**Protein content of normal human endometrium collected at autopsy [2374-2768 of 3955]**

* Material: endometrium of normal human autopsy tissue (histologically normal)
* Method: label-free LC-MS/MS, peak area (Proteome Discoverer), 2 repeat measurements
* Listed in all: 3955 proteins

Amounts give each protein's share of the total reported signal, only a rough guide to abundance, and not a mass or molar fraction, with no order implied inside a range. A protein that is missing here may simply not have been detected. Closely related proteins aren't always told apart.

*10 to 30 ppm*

| gene | protein |
| --- | --- |
| AARS2 | Alanine--tRNA ligase, mitochondrial |
| ACE | Angiotensin-converting enzyme |
| ACOT1 | Acyl-coenzyme A thioesterase 1 |
| ACOX1 | Peroxisomal acyl-coenzyme A oxidase 1 |
| ACSL4 | Long-chain-fatty-acid--CoA ligase 4 |
| ACSS2 | Acetyl-coenzyme A synthetase, cytoplasmic |
| ADPRH | ADP-ribosylhydrolase ARH1 |
| AGMAT | Guanidino acid hydrolase, mitochondrial |
| AKT1 | RAC-alpha serine/threonine-protein kinase |
| AKT3 | RAC-gamma serine/threonine-protein kinase |
| ANK2 | Ankyrin-2 |
| ANK3 | Ankyrin-3 |
| AOC1 | Diamine oxidase [copper-containing] |
| AP3S1 | AP-3 complex subunit sigma-1 |
| AQR | RNA helicase aquarius |
| ARFGEF1 | Brefeldin A-inhibited guanine nucleotide-exchange protein 1 |
| ARFIP1 | Arfaptin-1 |
| ARGLU1 | Arginine and glutamate-rich protein 1 |
| ARIH1 | E3 ubiquitin-protein ligase ARIH1 |
| ARMCX2 | Armadillo repeat-containing X-linked protein 2 |
| ARRB1 | Beta-arrestin-1 |
| ASH2L | Set1/Ash2 histone methyltransferase complex subunit ASH2 |
| ASL | Argininosuccinate lyase |
| ATG4B | Cysteine protease ATG4B |
| ATL2 | Atlastin-2 |
| BAG4 | BAG family molecular chaperone regulator 4 |
| BAZ1B | Tyrosine-protein kinase BAZ1B |
| BIN1 | Myc box-dependent-interacting protein 1 |
| BRD2 | Bromodomain-containing protein 2 |
| BZW1 | eIF5-mimic protein 2 |
| BZW2 | eIF5-mimic protein 1 |
| C1QA | Complement C1q subcomponent subunit A |
| C6 | Complement component C6 |
| C9 | Complement component C9 |
| CAMSAP3 | Calmodulin-regulated spectrin-associated protein 3 |
| CASP3 | Caspase-3 |
| CBR4 | 3-oxoacyl-[acyl-carrier-protein] reductase |
| CC2D1A | Coiled-coil and C2 domain-containing protein 1A |
| CCDC47 | PAT complex subunit CCDC47 |
| CCT6B | T-complex protein 1 subunit zeta-2 |
| CDH13 | Cadherin-13 |
| CDK2 | Cyclin-dependent kinase 2 |
| CHID1 | Chitinase domain-containing protein 1 |
| CHMP4B | Charged multivesicular body protein 4b |
| CHMP6 | Charged multivesicular body protein 6 |
| CIAO2B | Cytosolic iron-sulfur assembly component 2B |
| CIAPIN1 | Anamorsin |
| CISD1 | CDGSH iron-sulfur domain-containing protein 1 |
| CLASP1 | CLIP-associating protein 1 |
| CLASP2 | CLIP-associating protein 2 |
| CMBL | Carboxymethylenebutenolidase homolog |
| COASY | Bifunctional coenzyme A synthase |
| COMMD2 | COMM domain-containing protein 2 |
| COMMD9 | COMM domain-containing protein 9 |
| COPS2 | COP9 signalosome complex subunit 2 |
| CPSF1 | Cleavage and polyadenylation specificity factor subunit 1 |
| CPVL | Probable serine carboxypeptidase CPVL |
| CREB1 | Cyclic AMP-responsive element-binding protein 1 |
| CSNK2A2 | Casein kinase II subunit alpha' |
| CSTF1 | Cleavage stimulation factor subunit 1 |
| CTBS | Di-N-acetylchitobiase |
| CTPS1 | CTP synthase 1 |
| CTSG | Cathepsin G |
| CUL4B | Cullin-4B |
| CYB5R1 | NADH-cytochrome b5 reductase 1 |
| CYTH1 | Cytohesin-1 |
| CYTH2 | Cytohesin-2 |
| CYTH3 | Cytohesin-3 |
| D2HGDH | D-2-hydroxyglutarate dehydrogenase, mitochondrial |
| DAG1 | Dystroglycan 1 |
| DCAF7 | DDB1- and CUL4-associated factor 7 |
| DCTD | Deoxycytidylate deaminase |
| DCTN4 | Dynactin subunit 4 |
| DCTPP1 | dCTP pyrophosphatase 1 |
| DDX18 | ATP-dependent RNA helicase DDX18 |
| DDX19B | ATP-dependent RNA helicase DDX19B |
| DDX23 | Probable ATP-dependent RNA helicase DDX23 |
| DERA | Deoxyribose-phosphate aldolase |
| DHRS11 | Dehydrogenase/reductase SDR family member 11 |
| DHRS7 | Dehydrogenase/reductase SDR family member 7 |
| DHX29 | ATP-dependent RNA helicase DHX29 |
| DHX36 | ATP-dependent DNA/RNA helicase DHX36 |
| DIS3 | Exosome complex exonuclease RRP44 |
| DLG2 | Disks large homolog 2 |
| DNAAF10 | Dynein axonemal assembly factor 10 |
| DNAJC13 | DnaJ homolog subfamily C member 13 |
| DRAP1 | Dr1-associated corepressor |
| DTYMK | Thymidylate kinase |
| EEA1 | Early endosome antigen 1 |
| EEFSEC | Selenocysteine-specific elongation factor |
| EFHD1 | EF-hand domain-containing protein D1 |
| EIF2A | Eukaryotic translation initiation factor 2A |
| EIF3H | Eukaryotic translation initiation factor 3 subunit H |
| EIF4E | Eukaryotic translation initiation factor 4E |
| EIPR1 | EARP and GARP complex-interacting protein 1 |
| ELAVL2 | ELAV-like protein 2 |
| ELAVL4 | ELAV-like protein 4 |
| EMC1 | ER membrane protein complex subunit 1 |
| EML3 | Echinoderm microtubule-associated protein-like 3 |
| ENG | Endoglin |
| EPB41L3 | Band 4.1-like protein 3 |
| EPHX2 | Bifunctional epoxide hydrolase 2 |
| ERAP2 | Endoplasmic reticulum aminopeptidase 2 |
| ERLEC1 | Endoplasmic reticulum lectin 1 |
| ETFDH | Electron transfer flavoprotein-ubiquinone oxidoreductase, mitochondrial |
| EXOC1 | Exocyst complex component 1 |
| EXOSC6 | Exosome complex component MTR3 |
| FAF1 | FAS-associated factor 1 |
| FAM107B | Protein FAM107B |
| FAM98A | Protein FAM98A |
| FBLIM1 | Filamin-binding LIM protein 1 |
| FHL3 | Four and a half LIM domains protein 3 |
| FKBP2 | Peptidyl-prolyl cis-trans isomerase FKBP2 |
| FKBP9 | Peptidyl-prolyl cis-trans isomerase FKBP9 |
| FMO3 | Flavin-containing monooxygenase 3 |
| FN3KRP | Ketosamine-3-kinase |
| FNBP1 | Formin-binding protein 1 |
| FNBP1L | Formin-binding protein 1-like |
| FUNDC2 | FUN14 domain-containing protein 2 |
| GATC | Glutamyl-tRNA(Gln) amidotransferase subunit C, mitochondrial |
| GBA1 | Lysosomal acid glucosylceramidase |
| GBP1 | Guanylate-binding protein 1 |
| GBP2 | Guanylate-binding protein 2 |
| GCA | Grancalcin |
| GCLC | Glutamate--cysteine ligase catalytic subunit |
| GFER | FAD-linked sulfhydryl oxidase ALR |
| GGPS1 | Geranylgeranyl pyrophosphate synthase |
| GIT1 | ARF GTPase-activating protein GIT1 |
| GM2A | Ganglioside GM2 activator |
| GNL1 | Guanine nucleotide-binding protein-like 1 |
| GNL3 | Guanine nucleotide-binding protein-like 3 |
| GPNMB | Transmembrane glycoprotein NMB |
| GPX3 | Glutathione peroxidase 3 |
| GSDMD | Gasdermin-D |
| GSDME | Gasdermin-E |
| GYS1 | Glycogen [starch] synthase, muscle |
| HAPLN4 | Hyaluronan and proteoglycan link protein 4 |
| HCK | Tyrosine-protein kinase HCK |
| HMBS | Porphobilinogen deaminase |
| HMGA1 | High mobility group protein HMG-I/HMG-Y |
| IDE | Insulin-degrading enzyme |
| IDH3A | Isocitrate dehydrogenase [NAD] subunit alpha, mitochondrial |
| IDI1 | Isopentenyl-diphosphate Delta-isomerase 1 |
| IFT27 | Intraflagellar transport protein 27 homolog |
| IGF2BP2 | Insulin-like growth factor 2 mRNA-binding protein 2 |
| IGKV2-28 | Immunoglobulin kappa variable 2-28 |
| IGKV2D-30 | Immunoglobulin kappa variable 2D-30 |
| IGKV3-20 | Immunoglobulin kappa variable 3-20 |
| IGKV3D-20 | Immunoglobulin kappa variable 3D-20 |
| ISCU | Iron-sulfur cluster assembly enzyme ISCU |
| ITGB4 | Integrin beta-4 |
| ITIH1 | Inter-alpha-trypsin inhibitor heavy chain H1 |
| ITIH4 | Inter-alpha-trypsin inhibitor heavy chain H4 |
| JPT2 | Jupiter microtubule associated homolog 2 |
| KDSR | 3-ketodihydrosphingosine reductase |
| KLC3 | Kinesin light chain 3 |
| KNG1 | Kininogen-1 |
| KRR1 | KRR1 small subunit processome component homolog |
| L1CAM | Neural cell adhesion molecule L1 |
| LARP1 | La-related protein 1 |
| LARP1B | La-related protein 1B |
| LBR | Delta(14)-sterol reductase LBR |
| LDHAL6B | L-lactate dehydrogenase A-like 6B |
| LHPP | Phospholysine phosphohistidine inorganic pyrophosphate phosphatase |
| LIMD1 | LIM domain-containing protein 1 |
| LMCD1 | LIM and cysteine-rich domains protein 1 |
| LPCAT2 | Lysophosphatidylcholine acyltransferase 2 |
| LRIG1 | Leucine-rich repeats and immunoglobulin-like domains protein 1 |
| LRRD1 | Leucine-rich repeat and death domain-containing protein 1 |
| LSM12 | Protein LSM12 |
| LSM14A | Protein LSM14 homolog A |
| LTBP1 | Latent-transforming growth factor beta-binding protein 1 |
| LYN | Tyrosine-protein kinase Lyn |
| LZIC | Protein LZIC |
| MACROD1 | ADP-ribose glycohydrolase MACROD1 |
| MAGT1 | Dolichyl-diphosphooligosaccharide--protein glycosyltransferase subunit MAGT1 |
| MAK16 | Protein MAK16 homolog |
| MAP2K1 | Dual specificity mitogen-activated protein kinase kinase 1 |
| MAP2K4 | Dual specificity mitogen-activated protein kinase kinase 4 |
| MAPKAPK2 | MAP kinase-activated protein kinase 2 |
| MBD2 | Methyl-CpG-binding domain protein 2 |
| MCAT | Malonyl-CoA-acyl carrier protein transacylase, mitochondrial |
| MCTS1 | Malignant T-cell-amplified sequence 1 |
| MCU | Calcium uniporter protein, mitochondrial |
| MEIS1 | Homeobox protein Meis1 |
| METAP1 | Methionine aminopeptidase 1 |
| METAP2 | Methionine aminopeptidase 2 |
| METTL3 | N(6)-adenosine-methyltransferase catalytic subunit METTL3 |
| MFN1 | Mitofusin-1 |
| MGST1 | Microsomal glutathione S-transferase 1 |
| MIA2 | Melanoma inhibitory activity protein 2 |
| MMS19 | MMS19 nucleotide excision repair protein homolog |
| MNDA | Myeloid cell nuclear differentiation antigen |
| MOXD1 | DBH-like monooxygenase protein 1 |
| MPDU1 | Mannose-P-dolichol utilization defect 1 protein |
| MRC2 | C-type mannose receptor 2 |
| MRPL41 | Large ribosomal subunit protein mL41 |
| MRPL58 | Large ribosomal subunit protein mL62 |
| MRPS11 | Small ribosomal subunit protein uS11m |
| MRPS14 | Small ribosomal subunit protein uS14m |
| MRPS17 | Small ribosomal subunit protein uS17m |
| MRPS18B | Small ribosomal subunit protein mS40 |
| MRPS25 | Small ribosomal subunit protein mS25 |
| MSI2 | RNA-binding protein Musashi homolog 2 |
| MSRA | Mitochondrial peptide methionine sulfoxide reductase |
| MTA1 | Metastasis-associated protein MTA1 |
| MTA3 | Metastasis-associated protein MTA3 |
| MTCH2 | Mitochondrial carrier homolog 2 |
| MTHFD1L | Monofunctional C1-tetrahydrofolate synthase, mitochondrial |
| MTX2 | Metaxin-2 |
| MYEF2 | Myelin expression factor 2 |
| MYO9B | Unconventional myosin-IXb |
| NAA15 | N-alpha-acetyltransferase 15, NatA auxiliary subunit |
| NAA50 | N-alpha-acetyltransferase 50 |
| NBN | Nibrin |
| NCKAP1 | Nck-associated protein 1 |
| NCLN | BOS complex subunit NCLN |
| NCOA5 | Nuclear receptor coactivator 5 |
| NDUFA8 | NADH dehydrogenase [ubiquinone] 1 alpha subcomplex subunit 8 |
| NDUFA9 | NADH dehydrogenase [ubiquinone] 1 alpha subcomplex subunit 9, mitochondrial |
| NDUFAF4 | NADH dehydrogenase [ubiquinone] 1 alpha subcomplex assembly factor 4 |
| NDUFS2 | NADH dehydrogenase [ubiquinone] iron-sulfur protein 2, mitochondrial |
| NELFB | Negative elongation factor B |
| NFIX | Nuclear factor 1 X-type |
| NFRKB | Nuclear factor related to kappa-B-binding protein |
| NFU1 | NFU1 iron-sulfur cluster scaffold homolog, mitochondrial |
| NISCH | Nischarin |
| NIT1 | Deaminated glutathione amidase |
| NLRP2 | NACHT, LRR and PYD domains-containing protein 2 |
| NOL3 | Nucleolar protein 3 |
| NOL9 | Polynucleotide 5'-hydroxyl-kinase NOL9 |
| NOMO1 | BOS complex subunit NOMO1 |
| NOMO2 | BOS complex subunit NOMO2 |
| NPEPL1 | Probable aminopeptidase NPEPL1 |
| NPTN | Neuroplastin |
| NR2C2AP | Nuclear receptor 2C2-associated protein |
| NR2F6 | Nuclear receptor subfamily 2 group F member 6 |
| NRCAM | Neuronal cell adhesion molecule |
| NUBP1 | Cytosolic Fe-S cluster assembly factor NUBP1 |
| NUDT19 | Acyl-coenzyme A diphosphatase NUDT19 |
| NUF2 | Kinetochore protein Nuf2 |
| NUP35 | Nucleoporin NUP35 |
| OCIAD1 | OCIA domain-containing protein 1 |
| OGT | UDP-N-acetylglucosamine--peptide N-acetylglucosaminyltransferase 110 kDa subunit |
| OTUD7B | OTU domain-containing protein 7B |
| PARVB | Beta-parvin |
| PARVG | Gamma-parvin |
| PDCD10 | Programmed cell death protein 10 |
| PDE12 | 2',5'-phosphodiesterase 12 |
| PDLIM4 | PDZ and LIM domain protein 4 |
| PDS5A | Sister chromatid cohesion protein PDS5 homolog A |
| PEF1 | Peflin |
| PFDN6 | Prefoldin subunit 6 |
| PFN3 | Profilin-3 |
| PGRMC2 | Membrane-associated progesterone receptor component 2 |
| PHF6 | PHD finger protein 6 |
| PHPT1 | 14 kDa phosphohistidine phosphatase |
| PIGK | GPI-anchor transamidase |
| PIGT | GPI-anchor transamidase component PIGT |
| PIP4K2B | Phosphatidylinositol 5-phosphate 4-kinase type-2 beta |
| PITPNB | Phosphatidylinositol transfer protein beta isoform |
| PNKD | Probable thioesterase PNKD |
| PNPT1 | Polyribonucleotide nucleotidyltransferase 1, mitochondrial |
| POGLUT1 | Protein O-glucosyltransferase 1 |
| POGLUT3 | Protein O-glucosyltransferase 3 |
| POLR1A | DNA-directed RNA polymerase I subunit RPA1 |
| POLR1C | DNA-directed RNA polymerases I and III subunit RPAC1 |
| POLR2A | DNA-directed RNA polymerase II subunit RPB1 |
| POLR2C | DNA-directed RNA polymerase II subunit RPB3 |
| POP1 | Ribonucleases P/MRP protein subunit POP1 |
| PPID | Peptidyl-prolyl cis-trans isomerase D |
| PPIF | Peptidyl-prolyl cis-trans isomerase F, mitochondrial |
| PPIL1 | Peptidyl-prolyl cis-trans isomerase-like 1 |
| PPM1A | Protein phosphatase 1A |
| PPP1R12B | Protein phosphatase 1 regulatory subunit 12B |
| PPP2R2A | Serine/threonine-protein phosphatase 2A 55 kDa regulatory subunit B alpha isoform |
| PPP2R2D | Serine/threonine-protein phosphatase 2A 55 kDa regulatory subunit B delta isoform |
| PPP6C | Serine/threonine-protein phosphatase 6 catalytic subunit |
| PPP6R1 | Serine/threonine-protein phosphatase 6 regulatory subunit 1 |
| PRAF2 | PRA1 family protein 2 |
| PREB | Guanine nucleotide-exchange factor SEC12 |
| PRKCD | Protein kinase C delta type |
| PRXL2A | Peroxiredoxin-like 2A |
| PSMG4 | Proteasome assembly chaperone 4 |
| PTER | N-acetyltaurine hydrolase |
| PTPN11 | Tyrosine-protein phosphatase non-receptor type 11 |
| PYCR2 | Pyrroline-5-carboxylate reductase 2 |
| Q6ZSR9 | Uncharacterized protein FLJ45252 |
| QKI | KH domain-containing RNA-binding protein QKI |
| RABGGTA | Geranylgeranyl transferase type-2 subunit alpha |
| RABL3 | Rab-like protein 3 |
| RAP1GDS1 | Rap1 GTPase-GDP dissociation stimulator 1 |
| RBM12B | RNA-binding protein 12B |
| RBM25 | RNA-binding protein 25 |
| RBM28 | RNA-binding protein 28 |
| RBM3 | RNA-binding protein 3 |
| RBMS1 | RNA-binding motif, single-stranded-interacting protein 1 |
| RBPMS | RNA-binding protein with multiple splicing |
| RCN2 | Reticulocalbin-2 |
| RDH11 | Retinol dehydrogenase 11 |
| REL | Proto-oncogene c-Rel |
| RMDN3 | Regulator of microtubule dynamics protein 3 |
| RMND1 | Required for meiotic nuclear division protein 1 homolog |
| RPF2 | Ribosome production factor 2 homolog |
| RPL7L1 | Ribosomal protein uL30-like |
| RPP40 | Ribonuclease P protein subunit p40 |
| RPRD1A | Regulation of nuclear pre-mRNA domain-containing protein 1A |
| RPS6KB1 | Ribosomal protein S6 kinase beta-1 |
| RRM2B | Ribonucleoside-diphosphate reductase subunit M2 B |
| RRP9 | U3 small nucleolar RNA-interacting protein 2 |
| SAE1 | SUMO-activating enzyme subunit 1 |
| SART1 | U4/U6.U5 tri-snRNP-associated protein 1 |
| SCAPER | S phase cyclin A-associated protein in the endoplasmic reticulum |
| SCLY | Selenocysteine lyase |
| SEC23IP | SEC23-interacting protein |
| SEC24B | Protein transport protein Sec24B |
| SEPTIN10 | Septin-10 |
| SF3A2 | Splicing factor 3A subunit 2 |
| SH3GLB2 | Endophilin-B2 |
| SH3PXD2B | SH3 and PX domain-containing protein 2B |
| SKIC3 | Superkiller complex protein 3 |
| SLC1A5 | Neutral amino acid transporter B(0) |
| SLC2A1 | Solute carrier family 2, facilitated glucose transporter member 1 |
| SLC30A7 | Zinc transporter 7 |
| SLC35A4 | SLC35A4 upstream open reading frame protein |
| SMAP | Small acidic protein |
| SMARCB1 | SWI/SNF-related matrix-associated actin-dependent regulator of chromatin subfamily B member 1 |
| SMNDC1 | Survival of motor neuron-related-splicing factor 30 |
| SNF8 | Vacuolar-sorting protein SNF8 |
| SNRPB2 | U2 small nuclear ribonucleoprotein B'' |
| SNRPF | Small nuclear ribonucleoprotein F |
| SNTB1 | Beta-1-syntrophin |
| SOD2 | Superoxide dismutase [Mn], mitochondrial |
| SORL1 | Sortilin-related receptor |
| SP100 | Nuclear autoantigen Sp-100 |
| SPAG9 | C-Jun-amino-terminal kinase-interacting protein 4 |
| SPINT1 | Kunitz-type protease inhibitor 1 |
| SREK1 | Splicing regulatory glutamine/lysine-rich protein 1 |
| SRM | Spermidine synthase |
| SRPK1 | SRSF protein kinase 1 |
| SRSF5 | Serine/arginine-rich splicing factor 5 |
| SRSF9 | Serine/arginine-rich splicing factor 9 |
| SSU72 | RNA polymerase II subunit A C-terminal domain phosphatase SSU72 |
| STXBP3 | Syntaxin-binding protein 3 |
| SUPT5H | Transcription elongation factor SPT5 |
| SUPV3L1 | ATP-dependent RNA helicase SUPV3L1, mitochondrial |
| SURF4 | Surfeit locus protein 4 |
| SYAP1 | Synapse-associated protein 1 |
| SYMPK | Symplekin |
| SYNPO2 | Synaptopodin-2 |
| TAP1 | Antigen peptide transporter 1 |
| TARS2 | Threonine--tRNA ligase, mitochondrial |
| TBCC | Tubulin-specific chaperone C |
| TBL3 | Transducin beta-like protein 3 |
| TCERG1 | Transcription elongation regulator 1 |
| TFR2 | Transferrin receptor protein 2 |
| THOP1 | Thimet oligopeptidase |
| THUMPD3 | tRNA (guanine(6)-N(2))-methyltransferase THUMP3 |
| TJP1 | Tight junction protein 1 |
| TMED4 | Transmembrane emp24 domain-containing protein 4 |
| TMEM214 | Transmembrane protein 214 |
| TMEM33 | Transmembrane protein 33 |
| TMOD3 | Tropomodulin-3 |
| TPD52L1 | Tumor protein D53 |
| TRAPPC3 | Trafficking protein particle complex subunit 3 |
| TRAPPC5 | Trafficking protein particle complex subunit 5 |
| TRIR | Telomerase RNA component interacting RNase |
| TRMT1 | tRNA (guanine(26)-N(2))-dimethyltransferase |
| TXLNA | Alpha-taxilin |
| TXN2 | Thioredoxin, mitochondrial |
| UBA6 | Ubiquitin-like modifier-activating enzyme 6 |
| UBE2O | (E3-independent) E2 ubiquitin-conjugating enzyme |
| UFSP2 | Ufm1-specific protease 2 |
| USP10 | Ubiquitin carboxyl-terminal hydrolase 10 |
| USP4 | Ubiquitin carboxyl-terminal hydrolase 4 |
| USP9X | Ubiquitin carboxyl-terminal hydrolase 9X |
| UTP15 | U3 small nucleolar RNA-associated protein 15 homolog |
| VBP1 | Prefoldin subunit 3 |
| VCAM1 | Vascular cell adhesion protein 1 |
| VPS13C | Intermembrane lipid transfer protein VPS13C |
| VPS26A | Vacuolar protein sorting-associated protein 26A |
| VPS26C | Vacuolar protein sorting-associated protein 26C |
| VSNL1 | Visinin-like protein 1 |
| VTCN1 | V-set domain-containing T-cell activation inhibitor 1 |
| VTN | Vitronectin |
| WASL | Actin nucleation-promoting factor WASL |
| WDR36 | WD repeat-containing protein 36 |
| WDR5 | WD repeat-containing protein 5 |
| WDR75 | WD repeat-containing protein 75 |
| WNK1 | Serine/threonine-protein kinase WNK1 |
| XPOT | Exportin-T |
| YLPM1 | YLP motif-containing protein 1 |
| ZC3H4 | Zinc finger CCCH domain-containing protein 4 |
| ZC3HAV1 | Zinc finger CCCH-type antiviral protein 1 |
| ZRANB2 | Zinc finger Ran-binding domain-containing protein 2 |